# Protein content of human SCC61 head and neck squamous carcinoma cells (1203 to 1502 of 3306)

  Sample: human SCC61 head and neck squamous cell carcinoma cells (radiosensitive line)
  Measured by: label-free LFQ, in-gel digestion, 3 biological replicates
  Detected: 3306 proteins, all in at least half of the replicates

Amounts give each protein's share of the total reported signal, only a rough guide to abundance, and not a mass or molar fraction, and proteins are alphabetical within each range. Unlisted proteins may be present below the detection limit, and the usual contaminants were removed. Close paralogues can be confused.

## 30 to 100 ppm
gene name,protein name
ABHD12,Lysophosphatidylserine lipase ABHD12
ACO1,Cytoplasmic aconitate hydratase
ACP1,Low molecular weight phosphotyrosine protein phosphatase
ADI1,Acireductone dioxygenase
ADSL,Adenylosuccinate lyase
AFAP1L2,Actin filament-associated protein 1-like 2
AGFG1,Arf-GAP domain and FG repeat-containing protein 1
AGL,Glycogen debranching enzyme
AGPS,"Alkyldihydroxyacetonephosphate synthase, peroxisomal"
ALG2,"Alpha-1,3/1,6-mannosyltransferase ALG2"
ANKRD18A,Ankyrin repeat domain-containing protein 18A
ANXA6,Annexin
AP1G1,AP-1 complex subunit gamma-1
AP1M2,AP-1 complex subunit mu-2
AP3D1,AP-3 complex subunit delta-1
APOL2,Apolipoprotein L2
ARGLU1,Arginine and glutamate-rich protein 1
ARHGAP29,Rho GTPase-activating protein 29
ARPC1A,Actin-related protein 2/3 complex subunit 1A
ARPC1B,Actin-related protein 2/3 complex subunit 1B
ASNA1,
ATP6V1A,V-type proton ATPase catalytic subunit A
BAIAP2L1,BAR/IMD domain-containing adapter protein 2-like 1
BCLAF1,Bcl-2-associated transcription factor 1
BID,BH3-interacting domain death agonist
BPNT1,"3'(2'),5'-bisphosphate nucleotidase 1"
BRAT1,Integrator complex assembly factor BRAT1
BTF3L4,Transcription factor BTF3 homolog 4
BYSL,Bystin
C9orf43,Uncharacterized protein C9orf43
CAPZA2,F-actin-capping protein subunit alpha-2
CAT,Catalase
CCAR1,Cell division cycle and apoptosis regulator protein 1
CCAR2,Cell cycle and apoptosis regulator protein 2
CCDC47,PAT complex subunit CCDC47
CD2BP2,CD2 antigen cytoplasmic tail-binding protein 2
CDH3,Cadherin-3
CDK6,Cyclin-dependent kinase 6
CHERP,Calcium homeostasis endoplasmic reticulum protein
CHMP2B,Charged multivesicular body protein 2b
CHMP4A,Uncharacterized protein
COASY,Bifunctional coenzyme A synthase
COPS7A,COP9 signalosome complex subunit 7a
COPZ1,Coatomer subunit zeta-1
CPNE3,Copine-3
CRK,Adapter molecule crk
CRKL,Crk-like protein
DAD1,Dolichyl-diphosphooligosaccharide--protein glycosyltransferase subunit DAD1
DAG1,Dystroglycan 1
DAP3,Small ribosomal subunit protein mS29
DDX19A,ATP-dependent RNA helicase DDX19A
DDX23,Probable ATP-dependent RNA helicase DDX23
DDX24,ATP-dependent RNA helicase DDX24
DDX3Y,ATP-dependent RNA helicase DDX3Y
DERA,Deoxyribose-phosphate aldolase
DKC1,H/ACA ribonucleoprotein complex subunit DKC1
DLAT,"Dihydrolipoyllysine-residue acetyltransferase component of pyruvate dehydrogenase complex, mitochondrial"
DLD,"Dihydrolipoyl dehydrogenase, mitochondrial"
DLST,"Dihydrolipoyllysine-residue succinyltransferase component of 2-oxoglutarate dehydrogenase complex, mitochondrial"
DNAAF5,Dynein axonemal assembly factor 5
DNMT1,DNA (cytosine-5)-methyltransferase 1
DNPEP,Aspartyl aminopeptidase
DPM1,Dolichol-phosphate mannosyltransferase subunit 1
DPM3,Dolichol-phosphate mannosyltransferase subunit 3
DPYSL3,Dihydropyrimidinase-related protein 3
DRG2,Developmentally-regulated GTP-binding protein 2
DSG2,Desmoglein-2
DST,Dystonin
DTD1,D-aminoacyl-tRNA deacylase 1
DUSP3,Dual specificity protein phosphatase 3
DYNC1LI1,Cytoplasmic dynein 1 light intermediate chain 1
EBP,"3-beta-hydroxysteroid-Delta(8),Delta(7)-isomerase"
ECH1,"Delta(3,5)-Delta(2,4)-dienoyl-CoA isomerase, mitochondrial"
ECT2,Protein ECT2
EDF1,Endothelial differentiation-related factor 1
EHD4,EH domain-containing protein 4
EIF1,Eukaryotic translation initiation factor 1
EIF2B1,Translation initiation factor eIF2B subunit alpha
EIF2B2,Translation initiation factor eIF2B subunit beta
ELAC2,Zinc phosphodiesterase ELAC protein 2
ELP1,Elongator complex protein 1
EMC2,ER membrane protein complex subunit 2
ENAH,Protein enabled homolog
FAM98B,Protein FAM98B
FOXK1,Forkhead box protein K1
GALE,UDP-glucose 4-epimerase
GCLM,Glutamate--cysteine ligase regulatory subunit
GFUS,GDP-L-fucose synthase
GMDS,"GDP-mannose 4,6 dehydratase"
GNA11,Guanine nucleotide-binding protein subunit alpha-11
GNPNAT1,Glucosamine 6-phosphate N-acetyltransferase
GOLGA2,Golgin subfamily A member 2
GOLGB1,Golgin subfamily B member 1
GPRC5A,Retinoic acid-induced protein 3
GPX1,Glutathione peroxidase 1
GRB2,Growth factor receptor-bound protein 2
GRSF1,G-rich sequence factor 1
GSTK1,Glutathione S-transferase kappa 1
GTPBP4,GTP-binding protein 4
HAT1,Histone acetyltransferase type B catalytic subunit
HCCS,Holocytochrome c-type synthase
HDAC1,Histone deacetylase 1
HDGFL2,Hepatoma-derived growth factor-related protein 2
HDHD5,Haloacid dehalogenase-like hydrolase domain-containing 5
HERC4,Probable E3 ubiquitin-protein ligase HERC4
HGH1,Protein HGH1 homolog
HIP1R,Huntingtin-interacting protein 1-related protein
HMGCS1,"Hydroxymethylglutaryl-CoA synthase, cytoplasmic"
HN1L,Hematological and neurological expressed 1-like protein
HNRNPUL2,Heterogeneous nuclear ribonucleoprotein U-like protein 2
HOMER3,Homer protein homolog 3
HSPBP1,Hsp70-binding protein 1
HTATIP2,Protein HTATIP2
HTATSF1,17S U2 SnRNP complex component HTATSF1
IDH2,"Isocitrate dehydrogenase [NADP], mitochondrial"
IGF2BP2,Insulin-like growth factor 2 mRNA-binding protein 2
IKBIP,Inhibitor of nuclear factor kappa-B kinase-interacting protein
IL18,Interleukin-18
IST1,IST1 homolog
ITCH,E3 ubiquitin-protein ligase Itchy homolog
ITGA3,Integrin alpha-3
ITPA,Inosine triphosphate pyrophosphatase
KCTD12,BTB/POZ domain-containing protein KCTD12
KHDRBS1,"KH domain-containing, RNA-binding, signal transduction-associated protein 1"
KIF11,Kinesin-like protein KIF11
KIF4A,Chromosome-associated kinesin KIF4A
KLC1,Kinesin light chain 1
KPNA3,Importin subunit alpha-4
KYNU,Kynureninase
L1RE1,LINE-1 retrotransposable element ORF1 protein
LACTB2,Endoribonuclease LACTB2
LAD1,Ladinin-1
LAMC1,Laminin subunit gamma-1
LAMP2,Lysosome-associated membrane glycoprotein 2
LANCL2,LanC-like protein 2
LEKR1,"Leucine-, glutamate- and lysine-rich protein 1"
LMNB1,Lamin-B1
LSM12,Protein LSM12
LSR,Lipolysis-stimulated lipoprotein receptor
LUC7L3,Luc7-like protein 3
LYAR,Cell growth-regulating nucleolar protein
M6PR,Cation-dependent mannose-6-phosphate receptor
MACF1,"Microtubule-actin cross-linking factor 1, isoforms 1/2/3/5"
MAGOH,Protein mago nashi homolog
MAIP1,"m-AAA protease-interacting protein 1, mitochondrial"
MANF,Mesencephalic astrocyte-derived neurotrophic factor
MAP2K3,Dual specificity mitogen-activated protein kinase kinase 3
MARK2,Serine/threonine-protein kinase MARK2
MAT2B,Methionine adenosyltransferase 2 subunit beta
MEMO1,Protein MEMO1
METAP1,Methionine aminopeptidase 1
MMP14,Matrix metalloproteinase-14
MMS19,MMS19 nucleotide excision repair protein homolog
MOV10,Helicase MOV-10
MPST,3-mercaptopyruvate sulfurtransferase
MRPL37,Large ribosomal subunit protein mL37
MRPS15,Small ribosomal subunit protein uS15m
MRPS22,"28S ribosomal protein S22, mitochondrial"
MRPS27,"28S ribosomal protein S27, mitochondrial"
MRPS34,"28S ribosomal protein S34, mitochondrial"
MRPS9,Small ribosomal subunit protein uS9m
MRRF,"Ribosome-recycling factor, mitochondrial"
MSH6,DNA mismatch repair protein Msh6
MTHFD2,"Bifunctional methylenetetrahydrofolate dehydrogenase/cyclohydrolase, mitochondrial"
MTREX,Exosome RNA helicase MTR4
MYH10,Myosin-10
NAGK,N-acetyl-D-glucosamine kinase
NAPRT,Nicotinate phosphoribosyltransferase
NAXE,NAD(P)H-hydrate epimerase
Nbla03646,Delta(24)-sterol reductase
NEDD8,Ubiquitin-like protein NEDD8
NIBAN1,Protein Niban 1
NLRP2,"NACHT, LRR and PYD domains-containing protein 2"
NOP2,28S rRNA (cytosine(4447)-C(5))-methyltransferase
NOP58,Nucleolar protein 58
NPC2,Epididymal secretory protein E1
NRAS,GTPase NRas
NT5C2,Cytosolic purine 5'-nucleotidase
NT5C3A,Cytosolic 5-nucleotidase 3A
NUCB1,Nucleobindin-1
NUCKS1,Nuclear ubiquitous casein and cyclin-dependent kinase substrate 1
NUDCD3,NudC domain-containing protein 3
NUDT4,Diphosphoinositol polyphosphate phosphohydrolase 2
NUMA1,Nuclear mitotic apparatus protein 1
NUP50,Nuclear pore complex protein Nup50
OXCT1,"Succinyl-CoA:3-ketoacid coenzyme A transferase 1, mitochondrial"
OXSR1,Serine/threonine-protein kinase OSR1
PAPSS2,Bifunctional 3'-phosphoadenosine 5'-phosphosulfate synthase 2
PBK,Lymphokine-activated killer T-cell-originated protein kinase
PC,"Pyruvate carboxylase, mitochondrial"
PDCD10,Programmed cell death protein 10
PDHA1,"Pyruvate dehydrogenase E1 component subunit alpha, somatic form, mitochondrial"
PDLIM2,PDZ and LIM domain protein 2
PDLIM7,PDZ and LIM domain protein 7
PDXDC1,Pyridoxal-dependent decarboxylase domain-containing protein 1
PEA15,Astrocytic phosphoprotein PEA-15
PES1,Pescadillo homolog
PFDN4,Prefoldin subunit 4
PGM2,Phosphopentomutase
PGM3,Phosphoacetylglucosamine mutase
PGRMC2,Membrane-associated progesterone receptor component 2
PIP4K2C,Phosphatidylinositol 5-phosphate 4-kinase type-2 gamma
PLCB3,"1-phosphatidylinositol 4,5-bisphosphate phosphodiesterase beta-3"
PLOD3,Multifunctional procollagen lysine hydroxylase and glycosyltransferase LH3
PLP2,Proteolipid protein 2
PLPBP,Pyridoxal phosphate homeostasis protein
PMPCA,Mitochondrial-processing peptidase subunit alpha
PNN,Pinin
PNPO,Pyridoxine-5'-phosphate oxidase
PNPT1,"Polyribonucleotide nucleotidyltransferase 1, mitochondrial"
POLD1,DNA polymerase
PPID,Peptidyl-prolyl cis-trans isomerase D
PPP1R13L,RelA-associated inhibitor
PPP1R8,Nuclear inhibitor of protein phosphatase 1
PPP2R5D,Serine/threonine-protein phosphatase 2A 56 kDa regulatory subunit delta isoform
PRKAR1A,cAMP-dependent protein kinase type I-alpha regulatory subunit
PSMB9,Proteasome subunit beta type
PSMD10,26S proteasome non-ATPase regulatory subunit 10
PSME4,Proteasome activator complex subunit 4
PSPH,Phosphoserine phosphatase
PTBP3,Polypyrimidine tract-binding protein 3
PTGES2,Prostaglandin E synthase 2
PTPN11,Tyrosine-protein phosphatase non-receptor type 11
PURA,Transcriptional activator protein Pur-alpha
PYCARD,Apoptosis-associated speck-like protein containing a CARD
RAB35,Ras-related protein Rab-35
RAB8A,Ras-related protein Rab-8A
RANBP2,E3 SUMO-protein ligase RanBP2
RBM12,RNA-binding protein 12
RBM3,RNA-binding protein 3
RBM4B,Serine/threonine-protein kinase MST4
RFC2,Replication factor C subunit 2
RFC3,Replication factor C subunit 3
RFC5,Replication factor C subunit 5
RNF114,E3 ubiquitin-protein ligase RNF114
RPA2,Replication protein A 32 kDa subunit
RRP12,RRP12-like protein
SARNP,SAP domain-containing ribonucleoprotein
SART1,U4/U6.U5 tri-snRNP-associated protein 1
SCFD1,Sec1 family domain-containing protein 1
SDF2L1,Stromal cell-derived factor 2-like protein 1
SDF4,45 kDa calcium-binding protein
SEC13,Protein SEC13 homolog
SEC61A1,Protein transport protein Sec61 subunit alpha isoform 1
SH3BGRL3,SH3 domain-binding glutamic acid-rich-like protein 3
SH3KBP1,SH3 domain-containing kinase-binding protein 1
SLC25A3,"Phosphate carrier protein, mitochondrial"
SLC25A6,ADP/ATP translocase 3
SLC39A7,Zinc transporter SLC39A7
SMC1A,Structural maintenance of chromosomes protein 1A
SNRNP40,U5 small nuclear ribonucleoprotein 40 kDa protein
SNX5,Sorting nexin-5
SPAG9,C-Jun-amino-terminal kinase-interacting protein 4
SPCS2,Signal peptidase complex subunit 2
SPTLC1,Serine palmitoyltransferase 1
SRM,Spermidine synthase
SRP9,Signal recognition particle 9 kDa protein
SRPK1,SRSF protein kinase 1
SRPRA,Signal recognition particle receptor subunit alpha
SRXN1,Sulfiredoxin-1
SSSCA1,Sjoegren syndrome/scleroderma autoantigen 1
STARD9,StAR-related lipid transfer protein 9
STK10,Serine/threonine-protein kinase 10
STOML2,"Stomatin-like protein 2, mitochondrial"
SYNGR2,Synaptogyrin-2
TAPBP,Tapasin
TBCB,Tubulin-folding cofactor B
TK1,"Thymidine kinase, cytosolic"
TMED5,Transmembrane emp24 domain-containing protein 5
TMEM33,Transmembrane protein 33
TOP1,DNA topoisomerase 1
TPM1,Tropomyosin alpha-1 chain
TRAFD1,TRAF-type zinc finger domain-containing protein 1
TRIR,Telomerase RNA component interacting RNase
TRMT10C,tRNA methyltransferase 10 homolog C
TRMT6,tRNA (adenine(58)-N(1))-methyltransferase non-catalytic subunit TRM6
TRMT61A,tRNA (adenine(58)-N(1))-methyltransferase catalytic subunit TRMT61A
TSG101,Tumor susceptibility gene 101 protein
TSNAX,Translin-associated protein X
TST,Thiosulfate sulfurtransferase
TUBG1,Tubulin gamma-1 chain
TXNDC9,Thioredoxin domain-containing protein 9
UBE2I,SUMO-conjugating enzyme UBC9
UBE2O,(E3-independent) E2 ubiquitin-conjugating enzyme
UBFD1,Ubiquitin domain-containing protein UBFD1
UBL4A,Ubiquitin-like protein 4A
UBQLN1,Ubiquilin-1
UBTF,Nucleolar transcription factor 1
UFL1,E3 UFM1-protein ligase 1
UFM1,Ubiquitin-fold modifier 1
VAMP3,Vesicle-associated membrane protein 3
VAT1,Synaptic vesicle membrane protein VAT-1 homolog
VBP1,Prefoldin subunit 3
XIRP2,Xin actin-binding repeat-containing protein 2
YARS2,"Tyrosine--tRNA ligase, mitochondrial"
ZC3H14,Zinc finger CCCH domain-containing protein 14
ZC3HAV1,Zinc finger CCCH-type antiviral protein 1
ZFHX4,Zinc finger homeobox protein 4
ZNF185,Zinc finger protein 185
ZNF207,BUB3-interacting and GLEBS motif-containing protein ZNF207